**Proteome of an Anaerobutyricum hallii and Marvinbryantia formatexigens co-culture grown on fructose [1-195 of 1563]**

Anaerobutyricum hallii, a butyrate producer, and Marvinbryantia formatexigens, a formate-utilizing acetogenic gut bacterium, were grown together anaerobically in YCFA medium with fructose. Proteins were extracted from the harvested cell pellet. The study compared each species' proteome alone and with different partners.

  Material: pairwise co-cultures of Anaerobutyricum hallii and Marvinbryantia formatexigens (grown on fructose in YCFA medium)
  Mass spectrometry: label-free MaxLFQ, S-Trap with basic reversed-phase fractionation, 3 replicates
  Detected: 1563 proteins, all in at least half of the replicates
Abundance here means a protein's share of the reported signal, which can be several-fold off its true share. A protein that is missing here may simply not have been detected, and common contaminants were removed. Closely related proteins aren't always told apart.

1. glyceraldehyde-3-phosphate dehydrogenase, type I (EET59266.1) from Marvinbryantia formatexigens [2.5%]
2. translation elongation factor Tu (EET58967.1) from Marvinbryantia formatexigens [1.6%]
3. phosphoenolpyruvate carboxykinase (ATP) (EET59354.1) from Marvinbryantia formatexigens [1.1%]
4. bifunctional 4-hydroxy-3-methylbut-2-enyl diphosphate reductase/30S ribosomal protein S1 (WP_096239574.1) from Anaerobutyricum hallii [1%]
5. fructose-1,6-bisphosphate aldolase, class II (EET62137.1) from Marvinbryantia formatexigens [0.98%]
6. hypothetical protein BRYFOR_09947 (EET58101.1) from Marvinbryantia formatexigens [0.92%]
7. pyruvate synthase (EET61258.1) from Marvinbryantia formatexigens [0.85%]
8. Phosphofructokinase (EET60015.1) from Marvinbryantia formatexigens [0.77%]
9. enoyl-CoA hydratase (WP_096238951.1) from Anaerobutyricum hallii [0.76%]
10. phosphoglycerate kinase (EET59267.1) from Marvinbryantia formatexigens [0.75%]
11. elongation factor Tu (WP_096241211.1) from Anaerobutyricum hallii [0.72%]
12. pyruvate:ferredoxin (flavodoxin) oxidoreductase (WP_096239028.1) from Anaerobutyricum hallii [0.63%]
13. electron transfer flavoprotein subunit beta/FixA family protein (WP_021906452.1) from Anaerobutyricum hallii [0.62%]
14. phosphate acetyltransferase (EET61714.1) from Marvinbryantia formatexigens [0.6%]
15. L-lactate dehydrogenase (EET61665.1) from Marvinbryantia formatexigens [0.59%]
16. hypothetical protein BRYFOR_09948 (EET58102.1) from Marvinbryantia formatexigens [0.58%]
17. DNA-binding protein HU (EET60556.1) from Marvinbryantia formatexigens [0.57%]
18. Glu/Leu/Phe/Val dehydrogenase, dimerization domain protein (EET58217.1) from Marvinbryantia formatexigens [0.56%]
19. propanediol/glycerol family dehydratase large subunit (WP_096241303.1) from Anaerobutyricum hallii [0.54%]
20. pterin binding enzyme (EET61671.1) from Marvinbryantia formatexigens [0.54%]
21. FAD binding domain protein (EET61656.1) from Marvinbryantia formatexigens [0.53%]
22. ribosomal protein L23 (EET60105.1) from Marvinbryantia formatexigens [0.52%]
23. diol dehydratase small subunit (WP_096241301.1) from Anaerobutyricum hallii [0.49%]
24. triose-phosphate isomerase (EET59268.1) from Marvinbryantia formatexigens [0.48%]
25. ketol-acid reductoisomerase (WP_005346657.1) from Anaerobutyricum hallii [0.48%]
26. ribosomal protein L10 (EET60018.1) from Marvinbryantia formatexigens [0.48%]
27. translation elongation factor Ts (EET61950.1) from Marvinbryantia formatexigens [0.47%]
28. putative ribosomal protein S1 (EET58162.1) from Marvinbryantia formatexigens [0.43%]
29. ABC transporter, solute-binding protein (EET62624.1) from Marvinbryantia formatexigens [0.41%]
30. ribosomal protein S8 (EET60117.1) from Marvinbryantia formatexigens [0.41%]
31. 6,7-dimethyl-8-ribityllumazine synthase (WP_096241399.1) from Anaerobutyricum hallii [0.41%]
32. ribosome recycling factor (EET58803.1) from Marvinbryantia formatexigens [0.41%]
33. ribosomal protein S5 (EET60120.1) from Marvinbryantia formatexigens [0.41%]
34. dihydroxyacetone kinase subunit DhaK (WP_096239601.1) from Anaerobutyricum hallii [0.37%]
35. diaminopimelate dehydrogenase (EET59782.1) from Marvinbryantia formatexigens [0.37%]
36. acetate kinase (EET61713.1) from Marvinbryantia formatexigens [0.37%]
37. tetrahydrofolate dehydrogenase/cyclohydrolase, NAD(P)-binding domain protein (EET61666.1) from Marvinbryantia formatexigens [0.36%]
38. hydrolyase, tartrate alpha subunit/fumarate domain protein, Fe-S type (EET61655.1) from Marvinbryantia formatexigens [0.36%]
39. 50S ribosomal protein L2 (WP_021907829.1) from Anaerobutyricum hallii [0.34%]
40. glucose-6-phosphate isomerase (WP_021907780.1) from Anaerobutyricum hallii [0.34%]
41. pyruvate phosphate dikinase, PEP/pyruvate binding domain protein (EET59803.1) from Marvinbryantia formatexigens [0.34%]
42. aspartate-semialdehyde dehydrogenase (EET60933.1) from Marvinbryantia formatexigens [0.33%]
43. 2Fe-2S iron-sulfur cluster binding domain protein (EET61657.1) from Marvinbryantia formatexigens [0.33%]
44. ribosomal protein S10 (EET60102.1) from Marvinbryantia formatexigens [0.33%]
45. cold-shock DNA-binding domain protein (EET62612.1) from Marvinbryantia formatexigens [0.33%]
46. class II fructose-1,6-bisphosphate aldolase (WP_096239083.1) from Anaerobutyricum hallii [0.33%]
47. transketolase family protein (WP_096241215.1) from Anaerobutyricum hallii [0.33%]
48. NAD(P)/FAD-dependent oxidoreductase (WP_096241122.1) from Anaerobutyricum hallii [0.32%]
49. NADP-specific glutamate dehydrogenase (WP_096239467.1) from Anaerobutyricum hallii [0.32%]
50. Transketolase, pyridine binding domain protein (EET58420.1) from Marvinbryantia formatexigens [0.32%]
51. 50S ribosomal protein L4 (EET60104.1) from Marvinbryantia formatexigens [0.31%]
52. ribosomal protein S16 (EET61700.1) from Marvinbryantia formatexigens [0.31%]
53. translation elongation factor G (EET58968.1) from Marvinbryantia formatexigens [0.3%]
54. ABC transporter, ATP-binding protein (EET58470.1) from Marvinbryantia formatexigens [0.3%]
55. ribosomal protein S7 (EET58969.1) from Marvinbryantia formatexigens [0.29%]
56. ribosomal protein L15 (EET60122.1) from Marvinbryantia formatexigens [0.29%]
57. ribosomal subunit interface protein (EET59516.1) from Marvinbryantia formatexigens [0.28%]
58. ketol-acid reductoisomerase (EET59397.1) from Marvinbryantia formatexigens [0.28%]
59. trigger factor (WP_096239362.1) from Anaerobutyricum hallii [0.27%]
60. cytidylate kinase-like family protein (WP_096238934.1) from Anaerobutyricum hallii [0.27%]
61. ribosomal protein L18 (EET60119.1) from Marvinbryantia formatexigens [0.27%]
62. propanediol/glycerol family dehydratase medium subunit (WP_096241302.1) from Anaerobutyricum hallii [0.27%]
63. Rubrerythrin (EET59573.1) from Marvinbryantia formatexigens [0.27%]
64. Biotin-requiring enzyme, partial (EET58155.1) from Marvinbryantia formatexigens [0.27%]
65. cobalt chelatase (CbiK) (EET62754.1) from Marvinbryantia formatexigens [0.27%]
66. conserved carboxylase domain protein (EET58157.1) from Marvinbryantia formatexigens [0.26%]
67. bifunctional diaminohydroxyphosphoribosylaminopyrimidine deaminase/5-amino-6-(5-phosphoribosylamino)uracil reductase RibD (WP_096241401.1) from Anaerobutyricum hallii [0.26%]
68. 2,3-bisphosphoglycerate-independent phosphoglycerate mutase (EET59313.1) from Marvinbryantia formatexigens [0.26%]
69. chaperonin GroEL (EET62364.1) from Marvinbryantia formatexigens [0.26%]
70. ribosomal protein S2 (EET61949.1) from Marvinbryantia formatexigens [0.25%]
71. ribosomal protein L1 (EET59932.1) from Marvinbryantia formatexigens [0.25%]
72. hydrolyase, tartrate beta subunit/fumarate domain protein, Fe-S type (EET61654.1) from Marvinbryantia formatexigens [0.25%]
73. trigger factor (EET58678.1) from Marvinbryantia formatexigens [0.25%]
74. ribosomal protein L2 (EET60106.1) from Marvinbryantia formatexigens [0.24%]
75. ribosomal protein L7/L12 (EET60019.1) from Marvinbryantia formatexigens [0.24%]
76. ribosomal protein S4 (EET58976.1) from Marvinbryantia formatexigens [0.24%]
77. 50S ribosomal protein L6 (WP_096241125.1) from Anaerobutyricum hallii [0.24%]
78. putative translation elongation factor G (EET60245.1) from Marvinbryantia formatexigens [0.24%]
79. ribosomal protein L5 (EET60115.1) from Marvinbryantia formatexigens [0.23%]
80. 30S ribosomal protein S8 (WP_096241126.1) from Anaerobutyricum hallii [0.23%]
81. methylenetetrahydrofolate reductase (NAD(P)H) (EET62834.1) from Marvinbryantia formatexigens [0.23%]
82. GTP cyclohydrolase II (WP_096241400.1) from Anaerobutyricum hallii [0.22%]
83. ribosomal protein L21 (EET58428.1) from Marvinbryantia formatexigens [0.22%]
84. DNA-directed RNA polymerase, alpha subunit (EET58975.1) from Marvinbryantia formatexigens [0.22%]
85. DNA-directed RNA polymerase subunit alpha (WP_096241115.1) from Anaerobutyricum hallii [0.22%]
86. 50S ribosomal protein L10 (WP_096241090.1) from Anaerobutyricum hallii [0.22%]
87. 30S ribosomal protein S7 (WP_005344954.1) from Anaerobutyricum hallii [0.22%]
88. ribosomal protein L24 (EET60114.1) from Marvinbryantia formatexigens [0.22%]
89. cell wall-binding repeat protein (EET62068.1) from Marvinbryantia formatexigens [0.22%]
90. chaperone protein DnaK (EET60192.1) from Marvinbryantia formatexigens [0.22%]
91. chaperonin GroEL (WP_096240551.1) from Anaerobutyricum hallii [0.21%]
92. methylglyoxal synthase (EET61468.1) from Marvinbryantia formatexigens [0.21%]
93. cell division protein FtsZ (EET60069.1) from Marvinbryantia formatexigens [0.21%]
94. hypothetical protein BRYFOR_06255 (EET61572.1) from Marvinbryantia formatexigens [0.21%]
95. ATP synthase F1, beta subunit (EET62599.1) from Marvinbryantia formatexigens [0.2%]
96. 6-phosphofructokinase (WP_096239055.1) from Anaerobutyricum hallii [0.2%]
97. ribosomal protein S3 (EET60109.1) from Marvinbryantia formatexigens [0.2%]
98. phosphoenolpyruvate--protein phosphotransferase (WP_096240742.1) from Anaerobutyricum hallii [0.2%]
99. trypsin (EET60645.1) from Marvinbryantia formatexigens [0.19%]
100. PTS mannose transporter subunit IIAB (WP_096239530.1) from Anaerobutyricum hallii [0.18%]
101. 4Fe-4S dicluster domain-containing protein (WP_021908208.1) from Anaerobutyricum hallii [0.18%]
102. butyryl-CoA:acetate CoA-transferase (WP_096238955.1) from Anaerobutyricum hallii [0.18%]
103. aconitase domain protein (EET60861.1) from Marvinbryantia formatexigens [0.18%]
104. 4Fe-4S binding domain protein (EET61662.1) from Marvinbryantia formatexigens [0.18%]
105. 50S ribosomal protein L3 (EET60103.1) from Marvinbryantia formatexigens [0.18%]
106. hypothetical protein BRYFOR_05741 (EET62078.1) from Marvinbryantia formatexigens [0.17%]
107. 30S ribosomal protein S13 (EET58978.1) from Marvinbryantia formatexigens [0.17%]
108. dihydrolipoamide acetyltransferase domain protein, partial (EET58195.1) from Marvinbryantia formatexigens [0.17%]
109. hypothetical protein BRYFOR_09506 (EET58499.1) from Marvinbryantia formatexigens [0.17%]
110. carboxyl transferase domain protein (EET58197.1) from Marvinbryantia formatexigens [0.17%]
111. UDP-glucose 4-epimerase (EET60072.1) from Marvinbryantia formatexigens [0.17%]
112. ribosomal protein L30 (EET60121.1) from Marvinbryantia formatexigens [0.17%]
113. 3-oxoacyl-[acyl-carrier-protein] reductase (EET62672.1) from Marvinbryantia formatexigens [0.16%]
114. ATP synthase F1, alpha subunit (EET62601.1) from Marvinbryantia formatexigens [0.16%]
115. electron transport complex, RnfABCDGE type, C subunit (EET62832.1) from Marvinbryantia formatexigens [0.16%]
116. Transketolase, thiamine diphosphate binding domain protein (EET58419.1) from Marvinbryantia formatexigens [0.16%]
117. ATP-dependent Clp endopeptidase, proteolytic subunit ClpP (EET58679.1) from Marvinbryantia formatexigens [0.16%]
118. ABC transporter, solute-binding protein (EET62644.1) from Marvinbryantia formatexigens [0.15%]
119. putative IMP dehydrogenase (EET62369.1) from Marvinbryantia formatexigens [0.15%]
120. glucose-6-phosphate isomerase (EET62688.1) from Marvinbryantia formatexigens [0.15%]
121. AICARFT/IMPCHase bienzyme (EET61547.1) from Marvinbryantia formatexigens [0.15%]
122. polyribonucleotide nucleotidyltransferase (EET58206.1) from Marvinbryantia formatexigens [0.15%]
123. putative chlorophyll synthesis pathway protein BchC (EET60836.1) from Marvinbryantia formatexigens [0.15%]
124. threonine synthase (WP_096240912.1) from Anaerobutyricum hallii [0.15%]
125. 4Fe-4S binding domain protein (EET61660.1) from Marvinbryantia formatexigens [0.15%]
126. glycerol kinase GlpK (WP_096239004.1) from Anaerobutyricum hallii [0.14%]
127. rubredoxin (EET59003.1) from Marvinbryantia formatexigens [0.14%]
128. 30S ribosomal protein S17 (WP_005347536.1) from Anaerobutyricum hallii [0.14%]
129. 2-dehydro-3-deoxyphosphogluconate aldolase/4-hydroxy-2-oxoglutarate aldolase (EET58798.1) from Marvinbryantia formatexigens [0.14%]
130. ribosomal protein L19 (EET61695.1) from Marvinbryantia formatexigens [0.13%]
131. dihydrodipicolinate synthase (EET62219.1) from Marvinbryantia formatexigens [0.13%]
132. ribosomal protein L14 (EET60113.1) from Marvinbryantia formatexigens [0.13%]
133. ribosomal protein L17 (EET58973.1) from Marvinbryantia formatexigens [0.13%]
134. single-strand binding family protein (EET58401.1) from Marvinbryantia formatexigens [0.13%]
135. malic enzyme, NAD binding domain protein (EET62019.1) from Marvinbryantia formatexigens [0.13%]
136. bacterial transferase hexapeptide repeat protein (EET60937.1) from Marvinbryantia formatexigens [0.13%]
137. transketolase (WP_096241216.1) from Anaerobutyricum hallii [0.13%]
138. ribosomal protein S12 (EET58970.1) from Marvinbryantia formatexigens [0.13%]
139. phosphoribosylaminoimidazole carboxylase, catalytic subunit (EET59892.1) from Marvinbryantia formatexigens [0.13%]
140. ABC transporter, solute-binding protein (EET62789.1) from Marvinbryantia formatexigens [0.13%]
141. deoxyribose-phosphate aldolase (EET59614.1) from Marvinbryantia formatexigens [0.12%]
142. formate--tetrahydrofolate ligase (EET61668.1) from Marvinbryantia formatexigens [0.12%]
143. pyruvate kinase (WP_096241194.1) from Anaerobutyricum hallii [0.12%]
144. putative acetyl-CoA carboxylase, biotin carboxyl carrier protein (EET62674.1) from Marvinbryantia formatexigens [0.12%]
145. aldose 1-epimerase (EET59382.1) from Marvinbryantia formatexigens [0.12%]
146. isocitrate dehydrogenase, NADP-dependent (EET61623.1) from Marvinbryantia formatexigens [0.12%]
147. IMP cyclohydrolase-like protein (EET61546.1) from Marvinbryantia formatexigens [0.12%]
148. hypothetical protein BRYFOR_08449 (EET59591.1) from Marvinbryantia formatexigens [0.11%]
149. co-chaperonin GroES (EET62363.1) from Marvinbryantia formatexigens [0.11%]
150. ATP-dependent Clp endopeptidase proteolytic subunit ClpP (WP_096239363.1) from Anaerobutyricum hallii [0.11%]
151. cysteine-rich domain protein (EET61664.1) from Marvinbryantia formatexigens [0.11%]
152. 50S ribosomal protein L29 (WP_021907833.1) from Anaerobutyricum hallii [0.11%]
153. hemerythrin HHE cation binding domain protein (EET60930.1) from Marvinbryantia formatexigens [0.11%]
154. ribosomal protein L9 (EET62771.1) from Marvinbryantia formatexigens [0.11%]
155. [acyl-carrier-protein] S-malonyltransferase (EET62671.1) from Marvinbryantia formatexigens [0.11%]
156. ribosomal protein S9 (EET60622.1) from Marvinbryantia formatexigens [0.11%]
157. periplasmic binding protein (EET60829.1) from Marvinbryantia formatexigens [0.11%]
158. hypothetical protein BRYFOR_07128 (EET61060.1) from Marvinbryantia formatexigens [0.11%]
159. 3-isopropylmalate dehydratase, small subunit (EET59394.1) from Marvinbryantia formatexigens [0.11%]
160. ferredoxin--NADP+ reductase, subunit alpha (EET61610.1) from Marvinbryantia formatexigens [0.11%]
161. phosphate acetyltransferase (WP_096241283.1) from Anaerobutyricum hallii [0.11%]
162. receptor family ligand-binding protein (EET59606.1) from Marvinbryantia formatexigens [0.1%]
163. ribosomal protein L13 (EET60623.1) from Marvinbryantia formatexigens [0.1%]
164. 30S ribosomal protein S9 (WP_005344640.1) from Anaerobutyricum hallii [0.1%]
165. hypothetical protein BRYFOR_08872 (EET59158.1) from Marvinbryantia formatexigens [0.1%]
166. argininosuccinate synthase (EET60211.1) from Marvinbryantia formatexigens [0.1%]
167. 4-hydroxy-tetrahydrodipicolinate synthase (WP_096240845.1) from Anaerobutyricum hallii [0.1%]
168. ribosomal protein S21 (EET58220.1) from Marvinbryantia formatexigens [0.1%]
169. site-specific recombinase, phage integrase family (EET58474.1) from Marvinbryantia formatexigens [0.1%]
170. 30S ribosomal protein S17 (EET60112.1) from Marvinbryantia formatexigens [0.1%]
171. Methyl-viologen-reducing hydrogenase, delta subunit (EET61661.1) from Marvinbryantia formatexigens [0.1%]
172. ribosomal protein L27 (EET58426.1) from Marvinbryantia formatexigens [0.1%]
173. adenylate kinase (EET60124.1) from Marvinbryantia formatexigens [0.099%]
174. substrate-binding domain-containing protein (WP_096241174.1) from Anaerobutyricum hallii [0.099%]
175. hypothetical protein BRYFOR_06342 (EET61659.1) from Marvinbryantia formatexigens [0.099%]
176. putative leucine--tRNA ligase (EET62315.1) from Marvinbryantia formatexigens [0.099%]
177. branched-chain amino acid aminotransferase (WP_096239112.1) from Anaerobutyricum hallii [0.099%]
178. ribosomal protein L22 (EET60108.1) from Marvinbryantia formatexigens [0.098%]
179. 4Fe-4S binding domain protein (EET59189.1) from Marvinbryantia formatexigens [0.096%]
180. phosphoribosylaminoimidazolesuccinocarboxamide synthase (EET61188.1) from Marvinbryantia formatexigens [0.095%]
181. S1 RNA binding domain protein (EET62158.1) from Marvinbryantia formatexigens [0.094%]
182. translation elongation factor P (EET58235.1) from Marvinbryantia formatexigens [0.093%]
183. S-ribosylhomocysteinase LuxS (EET61024.1) from Marvinbryantia formatexigens [0.093%]
184. transcription elongation factor GreA (EET61130.1) from Marvinbryantia formatexigens [0.093%]
185. hypothetical protein BRYFOR_07284 (EET60821.1) from Marvinbryantia formatexigens [0.093%]
186. branched-chain-amino-acid transaminase (EET58215.1) from Marvinbryantia formatexigens [0.092%]
187. R3H domain protein (EET58896.1) from Marvinbryantia formatexigens [0.091%]
188. putative enoyl-[acyl-carrier-protein] reductase II (EET62670.1) from Marvinbryantia formatexigens [0.091%]
189. hypothetical protein BRYFOR_06428 (EET61745.1) from Marvinbryantia formatexigens [0.09%]
190. sodium ion-translocating decarboxylase, beta subunit (EET58156.1) from Marvinbryantia formatexigens [0.088%]
191. hypothetical protein BRYFOR_07368 (EET60551.1) from Marvinbryantia formatexigens [0.088%]
192. Phosphofructokinase (EET58415.1) from Marvinbryantia formatexigens [0.087%]
193. phosphoribosylaminoimidazolesuccinocarboxamide synthase (WP_096240966.1) from Anaerobutyricum hallii [0.087%]
194. adenylosuccinate synthase (EET61852.1) from Marvinbryantia formatexigens [0.087%]
195. oxidoreductase NAD-binding domain protein (EET61658.1) from Marvinbryantia formatexigens [0.086%]

The highest-ranked proteins are mostly glycolytic and central metabolic enzymes of M. formatexigens, including glyceraldehyde-3-phosphate dehydrogenase, phosphoenolpyruvate carboxykinase, fructose-bisphosphate aldolase, phosphofructokinase and pyruvate synthase. A. hallii contributes enoyl-CoA hydratase, pyruvate:ferredoxin oxidoreductase and the diol dehydratase subunits.